**Sus scrofa Synemin isoform A (A0A480VRY6)**

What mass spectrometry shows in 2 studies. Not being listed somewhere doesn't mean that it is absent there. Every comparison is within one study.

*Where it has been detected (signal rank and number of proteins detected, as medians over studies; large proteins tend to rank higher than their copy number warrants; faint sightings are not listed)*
- artery	no. 120 of 2100 (1 study)

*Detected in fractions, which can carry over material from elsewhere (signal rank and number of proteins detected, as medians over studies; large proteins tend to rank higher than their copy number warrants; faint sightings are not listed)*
- artery, decellularized extracellular matrix	no. 380 of 2400 (1 study)

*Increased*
- 360 days vs 60 days of age — backfat of Ningxiang barrow pigs — 1.3-fold (n=3)